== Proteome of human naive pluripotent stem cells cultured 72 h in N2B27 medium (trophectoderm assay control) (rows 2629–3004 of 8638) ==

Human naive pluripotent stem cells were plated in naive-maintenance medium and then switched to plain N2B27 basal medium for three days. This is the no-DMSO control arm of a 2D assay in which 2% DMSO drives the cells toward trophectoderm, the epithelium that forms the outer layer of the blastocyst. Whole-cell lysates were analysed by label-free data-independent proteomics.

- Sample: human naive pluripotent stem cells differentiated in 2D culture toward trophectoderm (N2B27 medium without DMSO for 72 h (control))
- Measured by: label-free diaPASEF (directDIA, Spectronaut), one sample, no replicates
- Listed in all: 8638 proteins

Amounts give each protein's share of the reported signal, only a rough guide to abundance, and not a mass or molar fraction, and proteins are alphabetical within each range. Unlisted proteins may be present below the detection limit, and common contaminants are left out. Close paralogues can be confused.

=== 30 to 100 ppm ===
symbol	protein
ABCC1	Multidrug resistance-associated protein 1
ABCD3	ATP-binding cassette sub-family D member 3
ABI1	Abl interactor 1
ABT1	Activator of basal transcription 1
ADAT2	tRNA-specific adenosine deaminase 2
AGK	Acylglycerol kinase, mitochondrial
AGO2	Protein argonaute-2
AGPAT2	1-acyl-sn-glycerol-3-phosphate acyltransferase beta
AHCYL2	Adenosylhomocysteinase 3
AIF1L	Allograft inflammatory factor 1-like
AKR7A2	Aflatoxin B1 aldehyde reductase member 2
ALG11	GDP-Man:Man(3)GlcNAc(2)-PP-Dol alpha-1,2-mannosyltransferase
ALKBH5	RNA demethylase ALKBH5
ANAPC5	Anaphase-promoting complex subunit 5
ANKHD1	Ankyrin repeat and KH domain-containing protein 1
ANLN	Anillin
AP3D1	AP-3 complex subunit delta-1
APBB2	Amyloid beta precursor protein binding family B member 2
APOO	MICOS complex subunit MIC26
APP	Amyloid-beta precursor protein
ARFGEF2	Brefeldin A-inhibited guanine nucleotide-exchange protein 2
ARHGAP17	Rho GTPase-activating protein 17
ARHGEF1	Rho guanine nucleotide exchange factor 1
ARIH2	E3 ubiquitin-protein ligase ARIH2
ARL6IP1	ADP-ribosylation factor-like protein 6-interacting protein 1
ARMC6	Armadillo repeat-containing protein 6
ARMC8	Armadillo repeat-containing protein 8
ASCC1	Activating signal cointegrator 1 complex subunit 1
ASCC2	Activating signal cointegrator 1 complex subunit 2
ATAD1	Outer mitochondrial transmembrane helix translocase
ATL3	Atlastin-3
ATP2B3	Plasma membrane calcium-transporting ATPase 3
ATP5IF1	ATPase inhibitor, mitochondrial
ATP6V1D	V-type proton ATPase subunit D
BARGIN	Bargin
BAZ1A	Bromodomain adjacent to zinc finger domain protein 1A
BCAS3	BCAS3 microtubule associated cell migration factor
BLOC1S5	Biogenesis of lysosome-related organelles complex 1 subunit 5
BLVRA	Biliverdin reductase A
BNIP1	Vesicle transport protein SEC20
BRD8	Bromodomain-containing protein 8
C19orf53	Leydig cell tumor 10 kDa protein homolog
CALU	Calumenin
CASTOR2	Cytosolic arginine sensor for mTORC1 subunit 2
CAT	Catalase
CCDC137	Coiled-coil domain-containing protein 137
CCDC86	Coiled-coil domain-containing protein 86
CCNA2	Cyclin-A2
CCPG1	Cell cycle progression protein 1
CD55	Complement decay-accelerating factor
CD70	CD70 antigen
CD81	CD81 antigen
CDC23	Cell division cycle protein 23 homolog
CDK9	Cyclin-dependent kinase 9
CDKAL1	Threonylcarbamoyladenosine tRNA methylthiotransferase
CENPQ	Centromere protein Q
CENPW	Centromere protein W
CGN	Cingulin
CGNL1	Cingulin-like protein 1
CHAMP1	Chromosome alignment-maintaining phosphoprotein 1
CHD1	Chromodomain-helicase-DNA-binding protein 1
CHEK1	Serine/threonine-protein kinase Chk1
CHMP4A	Charged multivesicular body protein 4a
CKS1B	Cyclin-dependent kinases regulatory subunit 1
CMTM4	CKLF-like MARVEL transmembrane domain-containing protein 4
CNOT9	CCR4-NOT transcription complex subunit 9
CNP	2',3'-cyclic-nucleotide 3'-phosphodiesterase
COA3	Cytochrome c oxidase assembly factor 3 homolog, mitochondrial
COG7	Conserved oligomeric Golgi complex subunit 7
COMT	Catechol O-methyltransferase
COPS7B	COP9 signalosome complex subunit 7b
COX7A2L	Cytochrome c oxidase subunit 7A2-like, mitochondrial
CPT2	Carnitine O-palmitoyltransferase 2, mitochondrial
CREBBP	CREB-binding protein
CRTAP	Cartilage-associated protein
CSNK2B	Casein kinase II subunit beta
CTDP1	RNA polymerase II subunit A C-terminal domain phosphatase
CTSL	Procathepsin L
CWC27	Spliceosome-associated protein CWC27 homolog
CXCL12	Stromal cell-derived factor 1
DCAF1	DDB1- and CUL4-associated factor 1
DCAF7	DDB1- and CUL4-associated factor 7
DCTD	Deoxycytidylate deaminase
DCTN3	Dynactin subunit 3
DCTN4	Dynactin subunit 4
DDX31	ATP-dependent DNA helicase DDX31
DENND10	DENN domain-containing protein 10
DPF2	Zinc finger protein ubi-d4
DPPA3	Developmental pluripotency-associated protein 3
DSCC1	Sister chromatid cohesion protein DCC1
DTD1	D-aminoacyl-tRNA deacylase 1
DTL	Denticleless protein homolog
DUS3L	tRNA-dihydrouridine(47) synthase [NAD(P)(+)]-like
DYNLT1	Dynein light chain Tctex-type 1
ECD	Protein ecdysoneless homolog
ECT2	Protein ECT2
EDC3	Enhancer of mRNA-decapping protein 3
EIF2B2	Translation initiation factor eIF2B subunit beta
ELOA	Elongin-A
EMC4	ER membrane protein complex subunit 4
EPB41L1	Band 4.1-like protein 1
EPN1	Epsin-1
ERC1	ELKS/Rab6-interacting/CAST family member 1
ERCC6L	DNA excision repair protein ERCC-6-like
ERH	Enhancer of rudimentary homolog
ERVH48-1	Suppressyn
ESRP2	Epithelial splicing regulatory protein 2
FAHD2A	Oxaloacetate tautomerase FAHD2A, mitochondrial
FAM120A	Constitutive coactivator of PPAR-gamma-like protein 1
FAM234A	Protein FAM234A
FGD4	FYVE, RhoGEF and PH domain-containing protein 4
FLII	Protein flightless-1 homolog
FLOT2	Flotillin-2
FMR1	Fragile X messenger ribonucleoprotein 1
FOXI3	Forkhead box protein I3
GABPA	GA-binding protein alpha chain
GALNT2	Polypeptide N-acetylgalactosaminyltransferase 2
GGT1	Glutathione hydrolase 1 proenzyme
GINS1	DNA replication complex GINS protein PSF1
GIT2	ARF GTPase-activating protein GIT2
GLS	Glutaminase kidney isoform, mitochondrial
GM2A	Ganglioside GM2 activator
GNAQ	Guanine nucleotide-binding protein G(q) subunit alpha
GOLPH3L	Golgi phosphoprotein 3-like
GPX2	Glutathione peroxidase 2
GRHPR	Glyoxylate reductase/hydroxypyruvate reductase
GSK3A	Glycogen synthase kinase-3 alpha
GSK3B	Glycogen synthase kinase-3 beta
GTF2E1	General transcription factor IIE subunit 1
GTF2H2C	General transcription factor IIH subunit 2-like protein
H2BC1	Histone H2B type 1-A
HIBADH	3-hydroxyisobutyrate dehydrogenase, mitochondrial
HLA-B	HLA class I histocompatibility antigen, B alpha chain
HLA-C	HLA class I histocompatibility antigen, C alpha chain
HMMR	Hyaluronan mediated motility receptor
HSDL2	Hydroxysteroid dehydrogenase-like protein 2
IAH1	Isoamyl acetate-hydrolyzing esterase 1 homolog
IFI16	Gamma-interferon-inducible protein 16
IFITM3	Interferon-induced transmembrane protein 3
IGF2R	Cation-independent mannose-6-phosphate receptor
ILVBL	2-hydroxyacyl-CoA lyase 2
INSR	Insulin receptor
IPO11	Importin-11
IPO8	Importin-8
IRF3	Interferon regulatory factor 3
ISCU	Iron-sulfur cluster assembly enzyme ISCU
ISOC1	Isochorismatase domain-containing protein 1
JAM3	Junctional adhesion molecule C
KDM2B	Lysine-specific demethylase 2B
KIAA1217	Sickle tail protein homolog
KIAA2013	Uncharacterized protein KIAA2013
KIF13B	Kinesin-like protein KIF13B
KIF1B	Kinesin-like protein KIF1B
KIN	DNA/RNA-binding protein KIN17
KTI12	Protein KTI12 homolog
LAMTOR1	Ragulator complex protein LAMTOR1
LAMTOR2	Ragulator complex protein LAMTOR2
LAMTOR4	Ragulator complex protein LAMTOR4
LEO1	RNA polymerase-associated protein LEO1
LHPP	Phospholysine phosphohistidine inorganic pyrophosphate phosphatase
LIMK2	LIM domain kinase 2
LIMS1	LIM and senescent cell antigen-like-containing domain protein 1
LLGL1	Lethal(2) giant larvae protein homolog 1
LMAN2L	VIP36-like protein
LSM7	U6 snRNA-associated Sm-like protein LSm7
LSS	Lanosterol synthase
LTV1	Protein LTV1 homolog
LYN	Tyrosine-protein kinase Lyn
MAD1L1	Mitotic spindle assembly checkpoint protein MAD1
MAD2L2	Mitotic spindle assembly checkpoint protein MAD2B
MBD3	Methyl-CpG-binding domain protein 3
MCL1	Induced myeloid leukemia cell differentiation protein Mcl-1
MCRIP1	Mapk-regulated corepressor-interacting protein 1
MECR	Enoyl-[acyl-carrier-protein] reductase, mitochondrial
MED1	Mediator of RNA polymerase II transcription subunit 1
MED17	Mediator of RNA polymerase II transcription subunit 17
MEPCE	7SK snRNA methylphosphate capping enzyme
METTL16	RNA N(6)-adenosine-methyltransferase METTL16
MMP14	Matrix metalloproteinase-14
MPG	DNA-3-methyladenine glycosylase
MPST	3-mercaptopyruvate sulfurtransferase
MRPL14	Large ribosomal subunit protein uL14m
MRPL16	Large ribosomal subunit protein uL16m
MRPL18	Large ribosomal subunit protein uL18m
MRPL23	Large ribosomal subunit protein uL23m
MRPL41	Large ribosomal subunit protein mL41
MRPL44	Large ribosomal subunit protein mL44
MRPS24	Small ribosomal subunit protein uS3m
MRPS25	Small ribosomal subunit protein mS25
MTFP1	Mitochondrial fission process protein 1
MTIF2	Translation initiation factor IF-2, mitochondrial
MTX2	Metaxin-2
MVP	Major vault protein
NAA35	N-alpha-acetyltransferase 35, NatC auxiliary subunit
NAF1	H/ACA ribonucleoprotein complex non-core subunit NAF1
NANOGP8	Homeobox protein NANOGP8
NAPRT	Nicotinate phosphoribosyltransferase
NAV2	Neuron navigator 2
NBN	Nibrin
NCBP3	Nuclear cap-binding protein subunit 3
NCOR1	Nuclear receptor corepressor 1
NDC1	Nucleoporin NDC1
NDUFA2	NADH dehydrogenase [ubiquinone] 1 alpha subcomplex subunit 2
NDUFB5	NADH dehydrogenase [ubiquinone] 1 beta subcomplex subunit 5, mitochondrial
NDUFB6	NADH dehydrogenase [ubiquinone] 1 beta subcomplex subunit 6
NELFA	Negative elongation factor A
NELFCD	Negative elongation factor C/D
NELFE	Negative elongation factor E
NIBAN2	Protein Niban 2
NKRF	NF-kappa-B-repressing factor
NOCT	Nocturnin
NRF1	Nuclear respiratory factor 1
NT5C	5'(3')-deoxyribonucleotidase, cytosolic type
NUMB	Protein numb homolog
OCLN	Occludin
ORC3	Origin recognition complex subunit 3
ORC6	Origin recognition complex subunit 6
OSBPL10	Oxysterol-binding protein-related protein 10
OSBPL8	Oxysterol-binding protein-related protein 8
P4HA2	Prolyl 4-hydroxylase subunit alpha-2
PAF1	RNA polymerase II-associated factor 1 homolog
PAK4	Serine/threonine-protein kinase PAK 4
PARP2	Poly [ADP-ribose] polymerase 2
PATZ1	POZ-, AT hook-, and zinc finger-containing protein 1
PCK2	Phosphoenolpyruvate carboxykinase [GTP], mitochondrial
PCYT2	Ethanolamine-phosphate cytidylyltransferase
PDCD4	Programmed cell death protein 4
PDCL	Phosducin-like protein
PDS5B	Sister chromatid cohesion protein PDS5 homolog B
PFKM	ATP-dependent 6-phosphofructokinase, muscle type
PHIP	PH-interacting protein
PIK3C2A	Phosphatidylinositol 4-phosphate 3-kinase C2 domain-containing subunit alpha
PLOD2	Procollagen-lysine,2-oxoglutarate 5-dioxygenase 2
PLOD3	Multifunctional procollagen lysine hydroxylase and glycosyltransferase LH3
PLXNB2	Plexin-B2
POLD2	DNA polymerase delta subunit 2
POLD3	DNA polymerase delta subunit 3
POLE	DNA polymerase epsilon catalytic subunit A
POLR1B	DNA-directed RNA polymerase I subunit RPA2
POLR2G	DNA-directed RNA polymerase II subunit RPB7
POLR3D	DNA-directed RNA polymerase III subunit RPC4
POP1	Ribonucleases P/MRP protein subunit POP1
POP7	Ribonuclease P protein subunit p20
PPFIBP2	Liprin-beta-2
PPM1F	Protein phosphatase 1F
PPME1	Protein phosphatase methylesterase 1
PPP1R10	Serine/threonine-protein phosphatase 1 regulatory subunit 10
PPP1R14A	Protein phosphatase 1 regulatory subunit 14A
PPP1R8	Nuclear inhibitor of protein phosphatase 1
PPP6R3	Serine/threonine-protein phosphatase 6 regulatory subunit 3
PRIM1	DNA primase small subunit
PRKAA1	5'-AMP-activated protein kinase catalytic subunit alpha-1
PRKACB	cAMP-dependent protein kinase catalytic subunit beta
PRKAG1	5'-AMP-activated protein kinase subunit gamma-1
PRKCD	Protein kinase C delta type
PRKCI	Protein kinase C iota type
PRRC2A	Protein PRRC2A
PSME3IP1	PSME3-interacting protein
PTK7	Inactive tyrosine-protein kinase 7
PTTG1IP	Pituitary tumor-transforming gene 1 protein-interacting protein
PURA	Transcriptional activator protein Pur-alpha
PXDN	Peroxidasin homolog
PYCARD	Apoptosis-associated speck-like protein containing a CARD
PYCR2	Pyrroline-5-carboxylate reductase 2
RAB11FIP1	Rab11 family-interacting protein 1
RAB3GAP2	Rab3 GTPase-activating protein non-catalytic subunit
RAB43	Ras-related protein Rab-43
RAB4A	Ras-related protein Rab-4A
RAB4B	Ras-related protein Rab-4B
RAB5B	Ras-related protein Rab-5B
RAF1	RAF proto-oncogene serine/threonine-protein kinase
RANBP9	Ran-binding protein 9
RBM10	RNA-binding protein 10
RBM12B	RNA-binding protein 12B
RBM7	RNA-binding protein 7
RBPJ	Recombining binding protein suppressor of hairless
RCN1	Reticulocalbin-1
REEP5	Receptor expression-enhancing protein 5
RHOT2	Mitochondrial Rho GTPase 2
RIOK1	Serine/threonine-protein kinase RIO1
RNASEH2A	Ribonuclease H2 subunit A
RNF213	E3 ubiquitin-protein ligase RNF213
RPIA	Ribose-5-phosphate isomerase
RPUSD2	Pseudouridylate synthase RPUSD2
RRAGB	Ras-related GTP-binding protein B
RRAGD	Ras-related GTP-binding protein D
RRP36	Ribosomal RNA processing protein 36 homolog
RYBP	RING1 and YY1-binding protein
S100A6	Protein S100-A6
SALL2	Sal-like protein 2
SAP130	Histone deacetylase complex subunit SAP130
SARS2	Serine--tRNA ligase, mitochondrial
SBNO1	Protein strawberry notch homolog 1
SCARB2	Lysosome membrane protein 2
SDF2	Stromal cell-derived factor 2
SDF2L1	Stromal cell-derived factor 2-like protein 1
SEC24D	Protein transport protein Sec24D
SELENOO	Protein adenylyltransferase SelO, mitochondrial
SELENOT	Thioredoxin reductase-like selenoprotein T
SEMA6A	Semaphorin-6A
SETD2	Histone-lysine N-methyltransferase SETD2
SETDB1	Histone-lysine N-methyltransferase SETDB1
SLC16A3	Monocarboxylate transporter 4
SLC25A22	Mitochondrial glutamate carrier 1
SLC4A7	Sodium bicarbonate cotransporter 3
SLC7A1	High affinity cationic amino acid transporter 1
SLC7A8	Large neutral amino acids transporter small subunit 2
SMARCA2	SWI/SNF-related matrix-associated actin-dependent regulator of chromatin subfamily A member 2
SMARCD1	SWI/SNF-related matrix-associated actin-dependent regulator of chromatin subfamily D member 1
SMARCD2	SWI/SNF-related matrix-associated actin-dependent regulator of chromatin subfamily D member 2
SMARCD3	SWI/SNF-related matrix-associated actin-dependent regulator of chromatin subfamily D member 3
SMYD5	Protein-lysine N-trimethyltransferase SMYD5
SNX4	Sorting nexin-4
SNX9	Sorting nexin-9
SOAT1	Sterol O-acyltransferase 1
SORD	Sorbitol dehydrogenase
SORL1	Sortilin-related receptor
SORT1	Sortilin
SOX2	Transcription factor SOX-2
SPCS1	Signal peptidase complex subunit 1
SRA1	Steroid receptor RNA activator 1
SRXN1	Sulfiredoxin-1
STAG2	Cohesin subunit SA-2
STAM2	Signal transducing adapter molecule 2
STAT3	Signal transducer and activator of transcription 3
STAU2	Double-stranded RNA-binding protein Staufen homolog 2
STEEP1	STING ER exit protein
STK26	Serine/threonine-protein kinase 26
STX7	Syntaxin-7
SUDS3	Sin3 histone deacetylase corepressor complex component SDS3
SUGP2	SURP and G-patch domain-containing protein 2
SUMO2	Small ubiquitin-related modifier 2
SUZ12	Polycomb protein SUZ12
SYNGR2	Synaptogyrin-2
TARS2	Threonine--tRNA ligase, mitochondrial
TBC1D24	TBC1 domain family member 24
TBL1XR1	F-box-like/WD repeat-containing protein TBL1XR1
TELO2	Telomere length regulation protein TEL2 homolog
TFB2M	Dimethyladenosine transferase 2, mitochondrial
THYN1	Thymocyte nuclear protein 1
TIMM17B	Mitochondrial import inner membrane translocase subunit Tim17-B
TIMM21	Mitochondrial import inner membrane translocase subunit Tim21
TIMM29	Mitochondrial import inner membrane translocase subunit Tim29
TMA16	Translation machinery-associated protein 16
TMEM70	Transmembrane protein 70, mitochondrial
TMX3	Protein disulfide-isomerase TMX3
TPMT	Thiopurine S-methyltransferase
TRAFD1	TRAF-type zinc finger domain-containing protein 1
TRIM26	Tripartite motif-containing protein 26
TRIM5	Tripartite motif-containing protein 5
TRMT112	Multifunctional methyltransferase subunit TRM112-like protein
TRMT5	tRNA (guanine(37)-N(1))-methyltransferase
TTC27	Tetratricopeptide repeat protein 27
TUT7	Terminal uridylyltransferase 7
TXNDC12	Thioredoxin domain-containing protein 12
UBE3A	Ubiquitin-protein ligase E3A
UBE4A	Ubiquitin conjugation factor E4 A
UPF2	Regulator of nonsense transcripts 2
UTRN	Utrophin
VAMP7	Vesicle-associated membrane protein 7
VKORC1L1	Vitamin K epoxide reductase complex subunit 1-like protein 1
VPS33A	Vacuolar protein sorting-associated protein 33A
VPS35L	VPS35 endosomal protein-sorting factor-like
VTI1B	Vesicle transport through interaction with t-SNAREs homolog 1B
WDFY1	WD repeat and FYVE domain-containing protein 1
WDR44	WD repeat-containing protein 44
WDR46	WD repeat-containing protein 46
WDR6	tRNA (34-2'-O)-methyltransferase regulator WDR6
WDR70	WD repeat-containing protein 70
ZFAND3	AN1-type zinc finger protein 3
ZMYM2	Zinc finger MYM-type protein 2
ZNF462	Zinc finger protein 462
ZNF468	Zinc finger protein 468
ZNF483	Zinc finger protein 483
ZNF622	Cytoplasmic 60S subunit biogenesis factor ZNF622
ZNF93	Zinc finger protein 93